**Bulk proteome of formalin-fixed human tonsil tissue on membrane slides (rows 1–293 of 4989)**

Formalin-fixed, paraffin-embedded human tonsil was mounted on PEN membrane glass slides. It was put through heat-induced antigen retrieval in citrate pH 6 or commercial pH 6 or pH 9 buffers, with or without 10% glycerol, before the tissue was collected by laser microdissection for proteomics. Glycerol was added to stop the membrane distorting during heating, and this profile pools all the retrieval conditions.

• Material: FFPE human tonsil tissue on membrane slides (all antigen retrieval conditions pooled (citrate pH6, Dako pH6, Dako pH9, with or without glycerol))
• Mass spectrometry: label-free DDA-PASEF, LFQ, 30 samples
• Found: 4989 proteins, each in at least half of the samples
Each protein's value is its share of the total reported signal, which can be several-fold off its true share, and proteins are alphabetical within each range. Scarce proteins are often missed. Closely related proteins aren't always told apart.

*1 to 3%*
symbol	name
ACTA2/ACTG2	Actin, aortic smooth muscle
ACTG1	Actin, cytoplasmic 2
COL1A1	Collagen alpha-1(I) chain
H2AC6/H2AC25/H2AC4	Histone H2A type 1-C
H2BC4/H2BC12L/H2BC12/…	Histone H2B type 1-C/E/F/G/I
HBB	Hemoglobin subunit beta

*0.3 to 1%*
gene	protein
ACTB	Actin, cytoplasmic 1
ALB	Albumin
CFL1	Cofilin-1
COL1A2	Collagen alpha-2(I) chain
COL3A1	Collagen alpha-1(III) chain
CORO1A	Coronin-1A
EEF1A1/EEF1A1P5	Elongation factor 1-alpha 1
ENO1	Alpha-enolase
GAPDH	Glyceraldehyde-3-phosphate dehydrogenase
H1-2	Histone H1.2
H1-3	Histone H1.3
H1-5	Histone H1.5
H3-3A	Histone H3.3
H4C1	Histone H4
HBA1	Hemoglobin subunit alpha
HNRNPC	Heterogeneous nuclear ribonucleoproteins C1/C2
HNRNPK	Heterogeneous nuclear ribonucleoprotein K
HSPA8	Heat shock cognate 71 kDa protein
HSPB1	Heat shock protein beta-1
KRT13	Keratin, type I cytoskeletal 13
KRT14	Keratin, type I cytoskeletal 14
KRT5	Keratin, type II cytoskeletal 5
LCP1	Plastin-2
MSN	Moesin
MYL6	Myosin light polypeptide 6
PFN1	Profilin-1
PKM	Pyruvate kinase PKM
PPIA	Peptidyl-prolyl cis-trans isomerase A
RPS27A/UBC	Ubiquitin-ribosomal protein eS31 fusion protein
S100A9	Protein S100-A9
TMSB4X	Thymosin beta-4
TUBA1B	Tubulin alpha-1B chain
TUBB	Tubulin beta chain
TUBB2A	Tubulin beta-2A chain
TUBB4B	Tubulin beta-4B chain
VIM	Vimentin
YWHAE	14-3-3 protein epsilon
YWHAZ	14-3-3 protein zeta/delta

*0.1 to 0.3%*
symbol	name
ABCC4	ATP-binding cassette sub-family C member 4
ALDH3A2	Aldehyde dehydrogenase family 3 member A2
ALDOA	Fructose-bisphosphate aldolase A
ANXA1	Annexin A1
ANXA2/ANXA2P2	Annexin A2
ANXA6	Annexin A6
ARHGDIA	Rho GDP-dissociation inhibitor 1
ARHGDIB	Rho GDP-dissociation inhibitor 2
ARPC4	Actin-related protein 2/3 complex subunit 4
ATP5F1A	ATP synthase F(1) complex subunit alpha, mitochondrial
ATP5F1B	ATP synthase F(1) complex subunit beta, mitochondrial
BANF1	Barrier-to-autointegration factor
CALM2	Calmodulin
CAP1	Adenylyl cyclase-associated protein 1
CAPG	Macrophage-capping protein
CAPZA1	F-actin-capping protein subunit alpha-1
CLIC1	Chloride intracellular channel protein 1
COL6A1	Collagen alpha-1(VI) chain
COL6A3	Collagen alpha-3(VI) chain
CSTB	Cystatin-B
DEFA3/DEFA1	Neutrophil defensin 3
EEF2	Elongation factor 2
EZR	Ezrin
FGA	Fibrinogen alpha chain
FGB	Fibrinogen beta chain
FGG	Fibrinogen gamma chain
FH	Fumarate hydratase, mitochondrial
FLNA	Filamin-A
GDI2	Rab GDP dissociation inhibitor beta
GSN	Gelsolin
GSTP1	Glutathione S-transferase P
GTF2I	General transcription factor II-I
H1-4	Histone H1.4
HLA-A	HLA class I histocompatibility antigen, A alpha chain
HLA-B	HLA class I histocompatibility antigen, B alpha chain
HLA-DRA	HLA class II histocompatibility antigen, DR alpha chain
HLA-DRB1	HLA class II histocompatibility antigen, DRB1 beta chain
HMGB1/HMGB1P1	High mobility group protein B1
HNRNPA1	Heterogeneous nuclear ribonucleoprotein A1
HNRNPA2B1	Heterogeneous nuclear ribonucleoproteins A2/B1
HNRNPD	Heterogeneous nuclear ribonucleoprotein D0
HNRNPDL	Heterogeneous nuclear ribonucleoprotein D-like
HNRNPH1	Heterogeneous nuclear ribonucleoprotein H
HNRNPM	Heterogeneous nuclear ribonucleoprotein M
HNRNPU	Heterogeneous nuclear ribonucleoprotein U
HSP90AA1	Heat shock protein HSP 90-alpha
HSP90AB1	Heat shock protein HSP 90-beta
HSPA5	Endoplasmic reticulum chaperone BiP
HSPA6/HSPA7	Heat shock 70 kDa protein 6
HSPD1	60 kDa heat shock protein, mitochondrial
IGHA1	Immunoglobulin heavy constant alpha 1
IGHG1	
IGKC	Immunoglobulin kappa constant
IGLC1	Immunoglobulin lambda constant 1
IGLC3/IGLC2/IGLC6	Immunoglobulin lambda constant 3
KDM3B	Lysine-specific demethylase 3B
KRT1	Keratin, type II cytoskeletal 1
KRT16	Keratin, type I cytoskeletal 16
KRT4	Keratin, type II cytoskeletal 4
KRT6A	Keratin, type II cytoskeletal 6A
KRT6B	Keratin, type II cytoskeletal 6B
LDHA	L-lactate dehydrogenase A chain
LDHB	L-lactate dehydrogenase B chain
LMNA	Prelamin-A/C
MDH2	Malate dehydrogenase, mitochondrial
MYH9	Myosin-9
NCL	Nucleolin
NPM1	Nucleophosmin
P4HB	Protein disulfide-isomerase
PARK7	Parkinson disease protein 7
PARP1	Poly [ADP-ribose] polymerase 1
PAX5	Paired box protein Pax-5
PDIA3	Protein disulfide-isomerase A3
PDIA6	Protein disulfide-isomerase A6
PEBP1	Phosphatidylethanolamine-binding protein 1
PGAM1/PGAM2	Phosphoglycerate mutase 1
PGK1	Phosphoglycerate kinase 1
POTEE	POTE ankyrin domain family member E
PRDX1	Peroxiredoxin-1
PRDX6	Peroxiredoxin-6
PRPF8	Pre-mRNA-processing-splicing factor 8
RAB11FIP1	Rab11 family-interacting protein 1
RAC2/RAC3	Ras-related C3 botulinum toxin substrate 2
RPL23	Large ribosomal subunit protein uL14
RPL29	Large ribosomal subunit protein eL29
RPLP2	Large ribosomal subunit protein P2
RPS14	Small ribosomal subunit protein uS11
RPS18	Small ribosomal subunit protein uS13
RPS20	Small ribosomal subunit protein uS10
RPS4X	Small ribosomal subunit protein eS4, X isoform
RPS5	Small ribosomal subunit protein uS7
S100A11	Protein S100-A11
S100A8	Protein S100-A8
SRSF3	Serine/arginine-rich splicing factor 3
TAGLN2	Transgelin-2
TKT	Transketolase
TPI1	Triosephosphate isomerase
TPM3	Tropomyosin alpha-3 chain
UBA1	Ubiquitin-like modifier-activating enzyme 1
UBE2Q1	Ubiquitin-conjugating enzyme E2 Q1
WDR11	WD repeat-containing protein 11
XRCC6	X-ray repair cross-complementing protein 6
YWHAB	14-3-3 protein beta/alpha

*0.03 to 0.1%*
gene	name
ACTN4	Alpha-actinin-4
ACTR2	Actin-related protein 2
ACTR3	Actin-related protein 3
AHNAK	Neuroblast differentiation-associated protein AHNAK
ALDH2	Aldehyde dehydrogenase, mitochondrial
ALDOC	Fructose-bisphosphate aldolase C
ANXA5	Annexin A5
APEX1	DNA repair nuclease/redox regulator APEX1
APOA1	Apolipoprotein A-I
ARF1/ARF3	ADP-ribosylation factor 1
ARPC1B	Actin-related protein 2/3 complex subunit 1B
ARPC3	Actin-related protein 2/3 complex subunit 3
ATP5PD	ATP synthase peripheral stalk subunit d, mitochondrial
C3	Complement C3
CALR	Calreticulin
CANX	Calnexin
CD74	HLA class II histocompatibility antigen gamma chain
CDC42	Cell division control protein 42 homolog
CLU	Clusterin
CNN2	Calponin-2
COL6A2	Collagen alpha-2(VI) chain
CRIP2	Cysteine-rich protein 2
CSTA	Cystatin-A
CSTF2	Cleavage stimulation factor subunit 2
CTSD	Cathepsin D
CYB5R3	NADH-cytochrome b5 reductase 3
DBI	Acyl-CoA-binding protein
DBNL	Drebrin-like protein
DDX17	Probable ATP-dependent RNA helicase DDX17
DDX3X/DDX3Y	ATP-dependent RNA helicase DDX3X
DSP	Desmoplakin
GANAB	Neutral alpha-glucosidase AB
GBP6	Guanylate-binding protein 6
GNAI2	Guanine nucleotide-binding protein G(i) subunit alpha-2
H1-10	Histone H1.10
H2AZ2/H2AZ1	Histone H2A.V
H2BC21/H2BC11/H2BC3/…	Histone H2B type 2-E
HBD	Hemoglobin subunit delta
HCLS1	Hematopoietic lineage cell-specific protein
HINT1	Adenosine 5'-monophosphoramidase HINT1
HMGA1	High mobility group protein HMG-I/HMG-Y
HMGB2	High mobility group protein B2
HNRNPA3	Heterogeneous nuclear ribonucleoprotein A3
HNRNPL	Heterogeneous nuclear ribonucleoprotein L
HNRNPUL2	Heterogeneous nuclear ribonucleoprotein U-like protein 2
HP1BP3	Heterochromatin protein 1-binding protein 3
HSP90B1	Endoplasmin
HSPA1B/HSPA1A	Heat shock 70 kDa protein 1B
HSPA9	Stress-70 protein, mitochondrial
HSPE1	10 kDa heat shock protein, mitochondrial
IGHG3	Immunoglobulin heavy constant gamma 3
IGHG4	Immunoglobulin heavy constant gamma 4
IGHM	Immunoglobulin heavy constant mu
ILF3	Interleukin enhancer-binding factor 3
IQGAP1	Ras GTPase-activating-like protein IQGAP1
KHDRBS1	KH domain-containing, RNA-binding, signal transduction-associated protein 1
KRT10	Keratin, type I cytoskeletal 10
KRT19	Keratin, type I cytoskeletal 19
KRT9	Keratin, type I cytoskeletal 9
LAP3	Cytosol aminopeptidase
LASP1	LIM and SH3 domain protein 1
LGALS1	Galectin-1
LMNB1	Lamin-B1
LSP1	Lymphocyte-specific protein 1
LUM	Lumican
MACROH2A1	Core histone macro-H2A.1
MIF	Macrophage migration inhibitory factor
MS4A1	B-lymphocyte antigen CD20
MSH6	DNA mismatch repair protein Msh6
MT-CO2	Cytochrome c oxidase subunit 2
MYL12A/MYL12B	Myosin regulatory light chain 12A
MZB1	Marginal zone B- and B1-cell-specific protein
NASP	Nuclear autoantigenic sperm protein
NME2/NME2P1	Nucleoside diphosphate kinase B
NONO	Non-POU domain-containing octamer-binding protein
NSD3	Histone-lysine N-methyltransferase NSD3
PCBP1	Poly(rC)-binding protein 1
PCBP2	Poly(rC)-binding protein 2
PDLIM1	PDZ and LIM domain protein 1
PHB2	Prohibitin-2
PPIB	Peptidyl-prolyl cis-trans isomerase B
PRDX5	Peroxiredoxin-5, mitochondrial
PRELP	Prolargin
PREX1	Phosphatidylinositol 3,4,5-trisphosphate-dependent Rac exchanger 1 protein
PRKCSH	Glucosidase 2 subunit beta
PSME1	Proteasome activator complex subunit 1
PTBP1	Polypyrimidine tract-binding protein 1
PTPN6	Tyrosine-protein phosphatase non-receptor type 6
PTPRC	Receptor-type tyrosine-protein phosphatase C
RAN	GTP-binding nuclear protein Ran
RAP1B/RAP1BL	Ras-related protein Rap-1b
RBMX	RNA-binding motif protein, X chromosome
RPL11	Large ribosomal subunit protein uL5
RPL18	Large ribosomal subunit protein eL18
RPL19	Large ribosomal subunit protein eL19
RPL23A	Large ribosomal subunit protein uL23
RPL24	Large ribosomal subunit protein eL24
RPL3	Large ribosomal subunit protein uL3
RPL4	Large ribosomal subunit protein uL4
RPL6	Large ribosomal subunit protein eL6
RPL7A	Large ribosomal subunit protein eL8
RPL9	Large ribosomal subunit protein uL6
RPLP0/RPLP0P6	Large ribosomal subunit protein uL10
RPS10-NUDT3	Small ribosomal subunit protein eS10
RPS12	Small ribosomal subunit protein eS12
RPS2	Small ribosomal subunit protein uS5
RPS27	Small ribosomal subunit protein eS27
RPS28	Small ribosomal subunit protein eS28
RPS3	Small ribosomal subunit protein uS3
RPS3A	Small ribosomal subunit protein eS1
RPS8	Small ribosomal subunit protein eS8
RPS9	Small ribosomal subunit protein uS4
RPSA	Small ribosomal subunit protein uS2
RPTN	Repetin
S100A4	Protein S100-A4
S100A6	Protein S100-A6
SEPTIN7	Septin-7
SFN	14-3-3 protein sigma
SNRPB/SNRPN	Small nuclear ribonucleoprotein-associated proteins B and B'
SOD1	Superoxide dismutase [Cu-Zn]
SPRR1B	Cornifin-B
SPRR2D/SPRR2B	Small proline-rich protein 2D
SPRR3	Small proline-rich protein 3
SRSF1	Serine/arginine-rich splicing factor 1
SUB1	Activated RNA polymerase II transcriptional coactivator p15
TALDO1	Transaldolase
TF	Serotransferrin
TGFBI	Transforming growth factor-beta-induced protein ig-h3
TLN1	Talin-1
TMEM109	Voltage-gated monoatomic cation channel TMEM109
TMPO	Lamina-associated polypeptide 2, isoform alpha
TMSB10	Thymosin beta-10
TNC	Tenascin
TPM4	Tropomyosin alpha-4 chain
TRIM28	Transcription intermediary factor 1-beta
TUFM	Elongation factor Tu, mitochondrial
TXN	Thioredoxin
TYMP	Thymidine phosphorylase
UBE2N/UBE2NL	Ubiquitin-conjugating enzyme E2 N
VCL	Vinculin
VCP	Transitional endoplasmic reticulum ATPase
WARS1	Tryptophan--tRNA ligase, cytoplasmic
WDR1	WD repeat-containing protein 1
XRCC5	X-ray repair cross-complementing protein 5
YWHAH	14-3-3 protein eta
YWHAQ	14-3-3 protein theta

The tissue is a mixture: haemoglobins and albumin from blood, collagens I and III and smooth-muscle actin from stroma, and lymphocyte proteins such as coronin-1A, plastin-2 and immunoglobulin chains. Keratins 13, 14 and 5 reflect the stratified squamous epithelium lining the tonsil. Because several retrieval buffers are combined, the levels are an average across protocols and not a single preparation.